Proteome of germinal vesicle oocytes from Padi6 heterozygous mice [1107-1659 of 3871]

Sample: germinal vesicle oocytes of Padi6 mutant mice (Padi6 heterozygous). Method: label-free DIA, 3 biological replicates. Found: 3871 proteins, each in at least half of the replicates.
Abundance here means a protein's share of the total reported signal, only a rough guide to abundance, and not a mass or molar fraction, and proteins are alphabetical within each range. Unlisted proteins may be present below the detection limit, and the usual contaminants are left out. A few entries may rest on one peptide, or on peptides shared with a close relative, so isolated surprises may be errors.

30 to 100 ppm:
Alpha-1B-glycoprotein (A1bg); Iron-sulfur clusters transporter ABCB7, mitochondrial (Abcb7); ATP-binding cassette sub-family E member 1 (Abce1); ATP-binding cassette sub-family F member 1 (Abcf1); 3-ketoacyl-CoA thiolase B, peroxisomal (Acaa1b); Acyl-CoA dehydrogenase family member 11 (Acad11); Long-chain specific acyl-CoA dehydrogenase, mitochondrial (Acadl); Medium-chain specific acyl-CoA dehydrogenase, mitochondrial (Acadm); Short/branched chain specific acyl-CoA dehydrogenase, mitochondrial (Acadsb); Very long-chain specific acyl-CoA dehydrogenase, mitochondrial (Acadvl); Acetyl-CoA acetyltransferase, cytosolic (Acat2); Acyl-coenzyme A thioesterase 9, mitochondrial (Acot9); Actin-related protein 2 (Actr2); Actin-related protein 3 (Actr3); Acylphosphatase-1 (Acyp1); Adhesion G-protein coupled receptor G1 (Adgrg1); Adenosine kinase (Adk); AKT-interacting protein (Aktip); Aldehyde dehydrogenase family 3 member A2 (Aldh3a2); Dol-P-Glc:Glc(2)Man(9)GlcNAc(2)-PP-Dol alpha-1,2-glucosyltransferase (Alg10b); UDP-N-acetylglucosamine transferase subunit ALG13 (Alg13); Anti-Muellerian hormone type-2 receptor (Amhr2); Anoctamin-10 (Ano10); AP-1 complex subunit mu-1 (Ap1m1).
AP-3 complex subunit beta-1 (Ap3b1); Putative gamma-secretase subunit APH-1C (Aph1c); Adipocyte plasma membrane-associated protein (Apmap); Apolipoprotein E (Apoe); MICOS complex subunit Mic27 (Apool); ADP-ribosylation factor 4 (Arf4); ADP-ribosylation factor 6 (Arf6); Rho GTPase-activating protein 1 (Arhgap1); Rho GTPase-activating protein 12 (Arhgap12); Rho guanine nucleotide exchange factor 16 (Arhgef16); ADP-ribosylation factor-like protein 1 (Arl1); ADP-ribosylation factor-like protein 2 (Arl2); Armadillo repeat-containing protein 8 (Armc8); Actin-related protein 2/3 complex subunit 1B (Arpc1b); Actin-related protein 2/3 complex subunit 3 (Arpc3); Actin-related protein 2/3 complex subunit 5-like protein (Arpc5l); Arrestin domain-containing protein 1 (Arrdc1); Ankyrin repeat, SAM and basic leucine zipper domain-containing protein 1 (Asz1); Outer mitochondrial transmembrane helix translocase (Atad1); Ubiquitin-like protein ATG12 (Atg12); Atlastin-3 (Atl3); Plasma membrane calcium-transporting ATPase 1 (Atp2b1); ATP synthase F(0) complex subunit j, mitochondrial (Atp5mj); ATP synthase peripheral stalk subunit F6, mitochondrial (Atp5pf).
V-type proton ATPase 116 kDa subunit a 1 (Atp6v0a1); V-type proton ATPase 16 kDa proteolipid subunit c (Atp6v0c); B-cell receptor-associated protein 31 (Bcap31); Bcl-2-like protein 10 (Bcl2l10); Bcl-2-like protein 13 (Bcl2l13); BET1 homolog (Bet1); Bleomycin hydrolase (Blmh); BCL2/adenovirus E1B 19 kDa protein-interacting protein 3-like (Bnip3l); 3'(2'),5'-bisphosphate nucleotidase 1 (Bpnt1); B box and SPRY domain-containing protein (Bspry); Mitotic checkpoint serine/threonine-protein kinase BUB1 beta (Bub1b); Complement C3 (C3); Calcium-binding protein 39-like (Cab39l); Calcium-binding and coiled-coil domain-containing protein 1 (Calcoco1); Calcium/calmodulin-dependent protein kinase type II subunit delta (Camk2d); Calpain-1 catalytic subunit (Capn1); Carnosine N-methyltransferase (Carnmt1); Coiled-coil and C2 domain-containing protein 1B (Cc2d1b); Coiled-coil domain-containing protein 85C (Ccdc85c); Cyclin-O (Ccno); Copper chaperone for superoxide dismutase (Ccs); CD2-associated protein (Cd2ap); Platelet glycoprotein 4 (Cd36); Carboxylesterase 1C (Ces1c).
Serine/threonine-protein kinase Chk1 (Chek1); Charged multivesicular body protein 1a (Chmp1a); Charged multivesicular body protein 3 (Chmp3); Charged multivesicular body protein 4b (Chmp4b); Cysteine and histidine-rich domain-containing protein 1 (Chordc1); Cytosolic iron-sulfur assembly component 2B (Ciao2b); Claudin-4 (Cldn4); Chloride intracellular channel protein 4 (Clic4); Clathrin interactor 1 (Clint1); Methylosome subunit pICln (Clns1a); ATP-dependent Clp protease proteolytic subunit, mitochondrial (Clpp); Putative lipid scramblase CLPTM1 (Clptm1); COX assembly mitochondrial protein homolog (Cmc1); Cytosolic non-specific dipeptidase (Cndp2); CCR4-NOT transcription complex subunit 10 (Cnot10); CCR4-NOT transcription complex subunit 11 (Cnot11); CCR4-NOT transcription complex subunit 2 (Cnot2); CCR4-NOT transcription complex subunit 3 (Cnot3); Protein canopy homolog 4 (Cnpy4); Coronin-1B (Coro1b); Coronin-7 (Coro7); Cytochrome c oxidase copper chaperone (Cox17); Cytochrome c oxidase subunit 7A2-like, mitochondrial (Cox7a2l); Copine-3 (Cpne3).
Adapter molecule crk (Crk); Ketimine reductase mu-crystallin (Crym); Casein kinase I isoform alpha (Csnk1a1); Casein kinase II subunit alpha (Csnk2a1); Casein kinase II subunit beta (Csnk2b); Cysteine and glycine-rich protein 1 (Csrp1); Cystatin-C (Cst3); Cleavage stimulation factor subunit 2 (Cstf2); Catenin beta-1 (Ctnnb1); Cullin-2 (Cul2); Coxsackievirus and adenovirus receptor homolog (Cxadr); Cytohesin-2 (Cyth2); CXXC motif containing zinc binding protein (Czib); Aspartate--tRNA ligase, cytoplasmic (Dars1); DAZ-associated protein 1 (Dazap1); Dynactin subunit 2 (Dctn2); L-xylulose reductase (Dcxr); Phospholipase DDHD1 (Ddhd1); Probable ATP-dependent RNA helicase DDX17 (Ddx17); ATP-dependent RNA helicase DDX4 (Ddx4); Sphingolipid delta(4)-desaturase DES1 (Degs1); Deoxyribose-phosphate aldolase (Dera); Dihydrofolate reductase (Dhfr); Dihydroorotate dehydrogenase (quinone), mitochondrial (Dhodh).
Dehydrogenase/reductase SDR family member 1 (Dhrs1); ATP-dependent RNA helicase DHX15 (Dhx15); ATP-dependent RNA helicase A (Dhx9); Divergent protein kinase domain 2A (Dipk2a); DnaJ homolog subfamily C member 11 (Dnajc11); Mitochondrial import inner membrane translocase subunit TIM14 (Dnajc19); Dynamin-2 (Dnm2); Dedicator of cytokinesis protein 7 (Dock7); Protein DPCD (Dpcd); Dr1-associated corepressor (Drap1); Thymidylate kinase (Dtymk); Selenocysteine-specific elongation factor (Eefsec); Elongation factor-like GTPase 1 (Efl1); Eukaryotic translation initiation factor 1 (Eif1); Eukaryotic translation initiation factor 2A (Eif2a); Translation initiation factor eIF2B subunit alpha (Eif2b1); Translation initiation factor eIF2B subunit delta (Eif2b4); Translation initiation factor eIF2B subunit epsilon (Eif2b5); Eukaryotic translation initiation factor 3 subunit D (Eif3d); Eukaryotic translation initiation factor 3 subunit E (Eif3e); Eukaryotic translation initiation factor 3 subunit F (Eif3f); Eukaryotic translation initiation factor 3 subunit G (Eif3g); Eukaryotic initiation factor 4A-III (Eif4a3); Eukaryotic translation initiation factor 4E (Eif4e).
Zinc phosphodiesterase ELAC protein 2 (Elac2); Echinoderm microtubule-associated protein-like 4 (Eml4); Ectonucleoside triphosphate diphosphohydrolase 2 (Entpd2); Band 4.1-like protein 5 (Epb41l5); Epidermal growth factor receptor substrate 15-like 1 (Eps15l1); Epidermal growth factor receptor kinase substrate 8 (Eps8); Enhancer of rudimentary homolog (Erh); Erlin-2 (Erlin2); Endoplasmic reticulum metallopeptidase 1 (Ermp1); Endoplasmic reticulum resident protein 44 (Erp44); Persulfide dioxygenase ETHE1, mitochondrial (Ethe1); RNA-binding protein EWS (Ewsr1); Fatty-acid amide hydrolase 1 (Faah); FAS-associated factor 1 (Faf1); Protein FAM107B (Fam107b); Protein FAM221A (Fam221a); Phenylalanine--tRNA ligase alpha subunit (Farsa); Phenylalanine--tRNA ligase beta subunit (Farsb); F-box/WD repeat-containing protein 11 (Fbxw11); Adrenodoxin, mitochondrial (Fdx1); Fermitin family homolog 2 (Fermt2); FHF complex subunit HOOK-interacting protein 1A (Fhip1a); Bis(5'-adenosyl)-triphosphatase (Fhit); Peptidyl-prolyl cis-trans isomerase FKBP8 (Fkbp8).
Protein flightless-1 homolog (Flii); Focadhesin (Focad); Ferritin light chain 1 (Ftl1); RNA-binding protein FUS (Fus); Frataxin, mitochondrial (Fxn); Trifunctional purine biosynthetic protein adenosine-3 (Gart); GRIP and coiled-coil domain-containing protein 2 (Gcc2); Stalled ribosome sensor GCN1 (Gcn1); Ganglioside-induced differentiation-associated protein 1 (Gdap1); GDP-L-fucose synthase (Gfus); ADP-ribosylation factor-binding protein GGA3 (Gga3); Glomulin (Glmn); Glyoxalase domain-containing protein 4 (Glod4); Glutaredoxin-1 (Glrx); Glia maturation factor beta (Gmfb); Guanine nucleotide-binding protein subunit alpha-11 (Gna11); Progonadoliberin-1 (Gnrh1); Golgin subfamily A member 2 (Golga2); Golgi membrane protein 1 (Golm1); Vesicle transport protein GOT1B (Golt1b); Gelsolin (Gsn); Maleylacetoacetate isomerase (Gstz1); Histone H1.2 (H1-2); Histone H1.4 (H1-4).
H-2 class I histocompatibility antigen, L-D alpha chain (H2-L); Very-long-chain (3R)-3-hydroxyacyl-CoA dehydratase 3 (Hacd3); Histone deacetylase 2 (Hdac2); Haloacid dehalogenase-like hydrolase domain-containing protein 2 (Hdhd2); HEAT repeat-containing protein 6 (Heatr6); E3 ubiquitin-protein ligase HECTD1 (Hectd1); HIG1 domain family member 1A, mitochondrial (Higd1a); Huntingtin-interacting protein 1-related protein (Hip1r); Signal peptide peptidase (Hm13); High mobility group protein B1 (Hmgb1); Heme oxygenase 2 (Hmox2); Heterogeneous nuclear ribonucleoproteins C1/C2 (Hnrnpc); Heterogeneous nuclear ribonucleoprotein D-like (Hnrnpdl); Heterogeneous nuclear ribonucleoprotein H (Hnrnph1); Heterogeneous nuclear ribonucleoprotein L (Hnrnpl); Heterogeneous nuclear ribonucleoprotein U (Hnrnpu); Heterogeneous nuclear ribonucleoprotein U-like protein 2 (Hnrnpul2); 3-keto-steroid reductase/17-beta-hydroxysteroid dehydrogenase 7 (Hsd17b7); 3 beta-hydroxysteroid dehydrogenase/Delta 5-->4-isomerase type 1 (Hsd3b1); Serine protease HTRA2, mitochondrial (Htra2); E3 ubiquitin-protein ligase HUWE1 (Huwe1); Huntingtin-interacting protein K (Hypk); Isoleucine--tRNA ligase, mitochondrial (Iars2); Insulin-degrading enzyme (Ide).
Isocitrate dehydrogenase [NADP], mitochondrial (Idh2); Interferon-induced transmembrane protein 2 (Ifitm2); Interleukin enhancer-binding factor 2 (Ilf2); Inositol monophosphatase 1 (Impa1); Inosine-5'-monophosphate dehydrogenase 1 (Impdh1); Interactor protein for cytohesin exchange factors 1 (Ipcef1); Importin-7 (Ipo7); Iron-sulfur cluster assembly 1 homolog, mitochondrial (Isca1); Integrin alpha-6 (Itga6); Integrin beta-1 (Itgb1); Inosine triphosphate pyrophosphatase (Itpa); Intersectin-2 (Itsn2); Jupiter microtubule associated homolog 1 (Jpt1); Lysine-specific histone demethylase 1B (Kdm1b); Uncharacterized protein KIAA2013 (Kiaa2013); Kinesin-like protein KIF14 (Kif14); Kinesin-like protein KIF23 (Kif23); Kinetochore-associated protein 1 (Kntc1); Importin subunit alpha-8 (Kpna7); Laminin subunit beta-1 (Lamb1); Ragulator complex protein LAMTOR4 (Lamtor4); LanC-like protein 2 (Lancl2); Delta(14)-sterol reductase LBR (Lbr); Prelamin-A/C (Lmna).
Endoplasmic reticulum junction formation protein lunapark (Lnpk); Lysophosphatidylcholine acyltransferase 1 (Lpcat1); Alpha-2-macroglobulin receptor-associated protein (Lrpap1); Leucine-rich PPR motif-containing protein, mitochondrial (Lrpprc); Leucine-rich repeat-containing protein 57 (Lrrc57); Leucine-rich repeat flightless-interacting protein 2 (Lrrfip2); Acyl-protein thioesterase 2 (Lypla2); LYR motif-containing protein 4 (Lyrm4); Leucine zipper transcription factor-like protein 1 (Lztfl1); Microtubule-actin cross-linking factor 1, isoforms 1/2/3/4 (Macf1); Mitotic spindle assembly checkpoint protein MAD2A (Mad2l1); Alpha-mannosidase 2C1 (Man2c1); Mesencephalic astrocyte-derived neurotrophic factor (Manf); Dual specificity mitogen-activated protein kinase kinase 2 (Map2k2); Mitogen-activated protein kinase 1 (Mapk1); Serine/threonine-protein kinase MARK2 (Mark2); Methionine--tRNA ligase, cytoplasmic (Mars1); S-adenosylmethionine synthase isoform type-1 (Mat1a); S-adenosylmethionine synthase isoform type-2 (Mat2a); DNA replication licensing factor MCM4 (Mcm4); DNA replication licensing factor MCM5 (Mcm5); DNA replication licensing factor MCM6 (Mcm6); DNA replication licensing factor MCM7 (Mcm7); MTOR-associated protein MEAK7 (Meak7).
Methionine aminopeptidase 2 (Metap2); Mitofusin-1 (Mfn1); MICOS complex subunit MIC13 (Micos13); Ubiquitin carboxyl-terminal hydrolase MINDY-1 (Mindy1); Ubiquitin carboxyl-terminal hydrolase MINDY-3 (Mindy3); Misshapen-like kinase 1 (Mink1); Malonyl-CoA decarboxylase, mitochondrial (Mlycd); Large ribosomal subunit protein bL12m (Mrpl12); Large ribosomal subunit protein mL65 (Mrps30); Mitochondrial peptide methionine sulfoxide reductase (Msra); Cytochrome c oxidase subunit 3 (mt-Co3); Cytochrome b (Mt-Cyb); Phosphatidylinositol-3-phosphate phosphatase MTMR7 (Mtmr7); Myotubularin-related protein 9 (Mtmr9); Serine/threonine-protein kinase mTOR (Mtor); Myotrophin (Mtpn); Microtubule-associated tumor suppressor 1 homolog (Mtus1); Metaxin-1 (Mtx1); MYG1 exonuclease (Myg1); N-alpha-acetyltransferase 30 (Naa30); NEDD8-activating enzyme E1 regulatory subunit (Nae1); Asparagine--tRNA ligase, cytoplasmic (Nars1); Protein NATD1 (Natd1); BOS complex subunit NCLN (Ncln).
Nucleoporin NDC1 (Ndc1); Protein NDRG4 (Ndrg4); NADH dehydrogenase [ubiquinone] 1 alpha subcomplex subunit 1 (Ndufa1); NADH dehydrogenase [ubiquinone] 1 alpha subcomplex subunit 10, mitochondrial (Ndufa10); NADH dehydrogenase [ubiquinone] 1 alpha subcomplex subunit 2 (Ndufa2); NADH dehydrogenase [ubiquinone] 1 alpha subcomplex subunit 5 (Ndufa5); NADH dehydrogenase [ubiquinone] 1 alpha subcomplex subunit 9, mitochondrial (Ndufa9); NADH dehydrogenase [ubiquinone] 1 beta subcomplex subunit 6 (Ndufb6); NADH dehydrogenase [ubiquinone] iron-sulfur protein 2, mitochondrial (Ndufs2); NADH dehydrogenase [ubiquinone] iron-sulfur protein 7, mitochondrial (Ndufs7); NADH dehydrogenase [ubiquinone] iron-sulfur protein 8, mitochondrial (Ndufs8); NADH dehydrogenase [ubiquinone] flavoprotein 1, mitochondrial (Ndufv1); NADH dehydrogenase [ubiquinone] flavoprotein 2, mitochondrial (Ndufv2); Adaptin ear-binding coat-associated protein 1 (Necap1); Adaptin ear-binding coat-associated protein 2 (Necap2); Peptide-N(4)-(N-acetyl-beta-glucosaminyl)asparagine amidase (Ngly1); NHL repeat-containing protein 2 (Nhlrc2); Ninjurin-2 (Ninj2); Omega-amidase NIT2 (Nit2); Nucleolar and coiled-body phosphoprotein 1 (Nolc1); Nuclear protein localization protein 4 homolog (Nploc4); Nucleophosmin (Npm1); Nuclear receptor-binding protein (Nrbp1); NEDD8 ultimate buster 1 (Nub1).
Nuclear pore complex protein Nup214 (Nup214); Nuclear transport factor 2 (Nutf2); OCIA domain-containing protein 1 (Ociad1); Protein odr-4 homolog (Odr4); Oogenesin-2 (Oog2); Protein OS-9 (Os9); Succinyl-CoA:3-ketoacid coenzyme A transferase 1, mitochondrial (Oxct1); Serine/threonine-protein kinase OSR1 (Oxsr1); Polyadenylate-binding protein 2 (Pabpn1); Phosphofurin acidic cluster sorting protein 1 (Pacs1); Bifunctional phosphoribosylaminoimidazole carboxylase/phosphoribosylaminoimidazole succinocarboxamide synthetase (Paics); Serine/threonine-protein kinase PAK 1 (Pak1); Paralemmin-3 (Palm3); Protein mono-ADP-ribosyltransferase PARP4 (Parp4); Protein PAT1 homolog 2 (Patl2); Pterin-4-alpha-carbinolamine dehydratase (Pcbd1); Propionyl-CoA carboxylase beta chain, mitochondrial (Pccb); Protein-L-isoaspartate(D-aspartate) O-methyltransferase (Pcmt1); PEST proteolytic signal-containing nuclear protein (Pcnp); 28 kDa heat- and acid-stable phosphoprotein (Pdap1); Programmed cell death protein 2 (Pdcd2); Pyruvate dehydrogenase protein X component, mitochondrial (Pdhx); Protein disulfide-isomerase A5 (Pdia5); Pyruvate dehydrogenase phosphatase regulatory subunit, mitochondrial (Pdpr).
Chronophin (Pdxp); Peroxisomal membrane protein 11B (Pex11b); Peroxisomal targeting signal 1 receptor (Pex5); Phosphoribosylformylglycinamidine synthase (Pfas); ATP-dependent 6-phosphofructokinase, liver type (Pfkl); 6-phosphogluconolactonase (Pgls); Phosphopentomutase (Pgm2); Membrane-associated progesterone receptor component 1 (Pgrmc1); D-3-phosphoglycerate dehydrogenase (Phgdh); Phosphatidylinositol 4-kinase type 2-alpha (Pi4k2a); GPI-anchor transamidase (Pigk); Phosphatidylinositol 3-kinase catalytic subunit type 3 (Pik3c3); Phosphatidylinositol 4,5-bisphosphate 3-kinase catalytic subunit delta isoform (Pik3cd); Peptidyl-prolyl cis-trans isomerase NIMA-interacting 4 (Pin4); Type 1 phosphatidylinositol 4,5-bisphosphate 4-phosphatase (Pip4p1); Phosphatidylserine decarboxylase proenzyme, mitochondrial (Pisd); PITH domain-containing protein 1 (Pithd1); Phosphatidylinositol transfer protein alpha isoform (Pitpna); Pleckstrin homology domain-containing family B member 1 (Plekhb1); Phosphomannomutase 2 (Pmm2); DNA polymerase subunit gamma-2 (Polg2); NADPH--cytochrome P450 reductase (Por); Peptidyl-prolyl cis-trans isomerase F, mitochondrial (Ppif); Protein phosphatase 1H (Ppm1h).
Serine/threonine-protein phosphatase PP1-alpha catalytic subunit (Ppp1ca); Serine/threonine-protein phosphatase 1 regulatory subunit 10 (Ppp1r10); Serine/threonine-protein phosphatase 2A 56 kDa regulatory subunit gamma isoform (Ppp2r5c); Serine/threonine-protein phosphatase 5 (Ppp5c); Peroxiredoxin-6 (Prdx6); Guanine nucleotide-exchange factor SEC12 (Preb); cAMP-dependent protein kinase catalytic subunit alpha (Prkaca); cAMP-dependent protein kinase type I-alpha regulatory subunit (Prkar1a); Protein kinase C delta type (Prkcd); Protein arginine N-methyltransferase 1 (Prmt1); Protein arginine N-methyltransferase 7 (Prmt7); Pre-mRNA-processing factor 19 (Prpf19); Protein PRRC2C (Prrc2c); Presenilin-1 (Psen1); Proteasome subunit beta type-3 (Psmb3); 26S proteasome regulatory subunit 10B (Psmc6); 26S proteasome non-ATPase regulatory subunit 12 (Psmd12); N-acetyltaurine hydrolase (Pter); Prostaglandin reductase 1 (Ptgr1); Tyrosine-protein phosphatase non-receptor type 18 (Ptpn18); Putative peptidyl-tRNA hydrolase PTRHD1 (Ptrhd1); Pituitary tumor-transforming gene 1 protein-interacting protein (Pttg1ip); Glycogen phosphorylase, brain form (Pygb); Ester hydrolase C11orf54 homolog (Q91V76).
Rab11 family-interacting protein 4 (Rab11fip4); Ras-related protein Rab-32 (Rab32); Ras-related protein Rab-38 (Rab38); Prenylated Rab acceptor protein 1 (Rabac1); Geranylgeranyl transferase type-2 subunit alpha (Rabggta); Ras-related C3 botulinum toxin substrate 3 (Rac3); Rac GTPase-activating protein 1 (Racgap1); Ran-binding protein 9 (Ranbp9); Ran GTPase-activating protein 1 (Rangap1); Probable arginine--tRNA ligase, mitochondrial (Rars2); Reticulocalbin-2 (Rcn2); Receptor expression-enhancing protein 2 (Reep2); RAB11-binding protein RELCH (Relch); Reticulophagy regulator 3 (Retreg3); Replication factor C subunit 2 (Rfc2); Riboflavin kinase (Rfk); Relaxin-3 (Rln3); Regulator of microtubule dynamics protein 1 (Rmdn1); E3 ubiquitin-protein ligase Rnf220 (Rnf220); Replication protein A 32 kDa subunit (Rpa2); Large ribosomal subunit protein eL21 (Rpl21); Large ribosomal subunit protein eL32 (Rpl32); Large ribosomal subunit protein eL34 (Rpl34); Large ribosomal subunit protein eL42 (Rpl36a).
Large ribosomal subunit protein uL18 (Rpl5); Small ribosomal subunit protein uS19 (Rps15); Small ribosomal subunit protein eS17 (Rps17); Small ribosomal subunit protein eS21 (Rps21); Small ribosomal subunit protein eS27-like (Rps27l); Ribosomal protein S6 kinase alpha-3 (Rps6ka3); Ribonucleoside-diphosphate reductase large subunit (Rrm1); Ribonucleoside-diphosphate reductase subunit M2 (Rrm2); Deoxynucleoside triphosphate triphosphohydrolase SAMHD1 (Samhd1); Small COPII coat GTPase SAR1B (Sar1b); Secretory carrier-associated membrane protein 1 (Scamp1); Secretory carrier-associated membrane protein 2 (Scamp2); Secretory carrier-associated membrane protein 3 (Scamp3); Secretory carrier-associated membrane protein 4 (Scamp4); Sec1 family domain-containing protein 2 (Scfd2); Secretogranin-3 (Scg3); Sterol carrier protein 2 (Scp2); Signal peptidase complex catalytic subunit SEC11A (Sec11a); Protein SEC13 homolog (Sec13); Protein transport protein Sec16A (Sec16a); Protein transport protein Sec61 subunit gamma (Sec61g); Translocation protein SEC63 homolog (Sec63); Protein sel-1 homolog 1 (Sel1l); Ethanolaminephosphotransferase 1 (Selenoi).
Semaphorin-4D (Sema4d); Septin-11 (Septin11); Septin-2 (Septin2); Septin-7 (Septin7); Alpha-1-antitrypsin 1-2 (Serpina1b); Neuroserpin (Serpini1); Protein SET (Set); Splicing factor 3B subunit 1 (Sf3b1); Splicing factor 3B subunit 3 (Sf3b3); Swi5-dependent recombination DNA repair protein 1 homolog (Sfr1); Small glutamine-rich tetratricopeptide repeat-containing protein alpha (Sgta); Endophilin-A2 (Sh3gl1); Endophilin-B2 (Sh3glb2); SH3 domain-containing kinase-binding protein 1 (Sh3kbp1); SHC SH2 domain-binding protein 1 (Shcbp1); Nucleotide exchange factor SIL1 (Sil1); Solute carrier family 12 member 7 (Slc12a7); Electrogenic aspartate/glutamate antiporter SLC25A13, mitochondrial (Slc25a13); Brain mitochondrial carrier protein 1 (Slc25a14); Solute carrier family 25 member 35 (Slc25a35); Sodium-coupled neutral amino acid transporter 3 (Slc38a3); Sodium-dependent proline transporter (Slc6a7); Probable RNA polymerase II nuclear localization protein SLC7A6OS (Slc7a6os); SWI/SNF-related matrix-associated actin-dependent regulator of chromatin subfamily A member 2 (Smarca2).
SWI/SNF complex subunit SMARCC1 (Smarcc1); Synaptosomal-associated protein 29 (Snap29); U1 small nuclear ribonucleoprotein A (Snrpa); Small nuclear ribonucleoprotein-associated protein B (Snrpb/Snrpn); Small nuclear ribonucleoprotein Sm D2 (Snrpd2); Small nuclear ribonucleoprotein Sm D3 (Snrpd3); NHP2-like protein 1 (Snu13); Sorting nexin-18 (Snx18); Sorbin and SH3 domain-containing protein 1 (Sorbs1); Sperm-associated antigen 1 (Spag1); Signal peptidase complex subunit 3 (Spcs3); Spectrin alpha chain, non-erythrocytic 1 (Sptan1); Signal recognition particle 14 kDa protein (Srp14); SRSF protein kinase 1 (Srpk1); Serine/arginine-rich splicing factor 4 (Srsf4); Serine/arginine-rich splicing factor 7 (Srsf7); Translocon-associated protein subunit delta (Ssr4); Signal transducer and activator of transcription 3 (Stat3); Stathmin (Stmn1); Stomatin (Stom); Receptor for retinol uptake STRA6 (Stra6); Striatin-interacting protein 1 (Strip1); Dolichyl-diphosphooligosaccharide--protein glycosyltransferase subunit STT3A (Stt3a); E3 ubiquitin-protein ligase CHIP (Stub1).
Syntaxin-7 (Stx7); Syntaxin-binding protein 2 (Stxbp2); Syntaxin-binding protein 6 (Stxbp6); Succinate--CoA ligase [ADP/GDP-forming] subunit alpha, mitochondrial (Suclg1); Small ubiquitin-related modifier 1 (Sumo1); Synaptogyrin-3 (Syngr3); Synaptojanin-1 (Synj1); Synaptojanin-2-binding protein (Synj2bp); Transaldolase (Taldo1); TAR DNA-binding protein 43 (Tardbp); Threonine--tRNA ligase 1, cytoplasmic (Tars1); Tax1-binding protein 1 homolog (Tax1bp1); TBC1 domain family member 10A (Tbc1d10a); TBC1 domain family member 15 (Tbc1d15); Tubulin-specific chaperone C (Tbcc); Transcription elongation factor A protein 1 (Tcea1); Transcobalamin-2 (Tcn2); Tudor domain-containing protein 1 (Tdrd1); Teneurin-4 (Tenm4); Testis-expressed protein 264 homolog (Tex264); Dimethyladenosine transferase 1, mitochondrial (Tfb1m); Mitochondrial import inner membrane translocase subunit TIM50 (Timm50); Transmembrane 9 superfamily member 3 (Tm9sf3); Transmembrane protein 126A (Tmem126a).
Transmembrane protein 19 (Tmem19); Transportin-1 (Tnpo1); Toll-interacting protein (Tollip); Mitochondrial import receptor subunit TOM22 homolog (Tomm22); Mitochondrial import receptor subunit TOM70 (Tomm70); Tropomyosin alpha-4 chain (Tpm4); Tumor protein p63-regulated gene 1-like protein (Tprg1l); Transformer-2 protein homolog beta (Tra2b); Trafficking protein particle complex subunit 3 (Trappc3); Trafficking protein particle complex subunit 5 (Trappc5); E3 ubiquitin-protein ligase TRIP12 (Trip12); Translin-associated protein X (Tsnax); Tetraspanin-6 (Tspan6); Tetratricopeptide repeat protein 1 (Ttc1); Tetratricopeptide repeat protein 38 (Ttc38); Dual specificity protein kinase TTK (Ttk); Tubby-related protein 3 (Tulp3); Thioredoxin (Txn); Ubiquitin-associated protein 2 (Ubap2); Ubiquitin-conjugating enzyme E2 A (Ube2a); Ubiquitin-conjugating enzyme E2 E1 (Ube2e1); (E3-independent) E2 ubiquitin-conjugating enzyme UBE2O (Ube2o); Ubiquitin-conjugating enzyme E2 Q1 (Ube2q1); Ubiquitin-conjugating enzyme E2 Z (Ube2z).
Ubiquitin-protein ligase E3A (Ube3a); E3 ubiquitin-protein ligase UBR3 (Ubr3); UBX domain-containing protein 4 (Ubxn4); Ubiquitin carboxyl-terminal hydrolase isozyme L3 (Uchl3); Ubiquitin carboxyl-terminal hydrolase isozyme L5 (Uchl5); Ubiquitin recognition factor in ER-associated degradation protein 1 (Ufd1); Cytochrome b-c1 complex subunit 9 (Uqcr10); Cytochrome b-c1 complex subunit Rieske, mitochondrial (Uqcrfs1); Vesicle transport protein USE1 (Use1); Ubiquitin carboxyl-terminal hydrolase 19 (Usp19); Ubiquitin carboxyl-terminal hydrolase 47 (Usp47); Vesicle-associated membrane protein 4 (Vamp4); Non-selective voltage-gated ion channel VDAC1 (Vdac1); Vesicle transport through interaction with t-SNAREs homolog 1A (Vti1a); Vesicle transport through interaction with t-SNAREs homolog 1B (Vti1b); Tryptophan--tRNA ligase, cytoplasmic (Wars1); WD repeat-containing protein 13 (Wdr13); WD repeat-containing protein 5 (Wdr5); Serine/threonine-protein kinase WNK2 (Wnk2); Protein WWC2 (Wwc2); YTH domain-containing family protein 2 (Ythdf2); AN1-type zinc finger protein 6 (Zfand6); Zinc finger protein 57 (Zfp57); Protein ZNRD2 (Znrd2).
Centromere/kinetochore protein zw10 homolog (Zw10).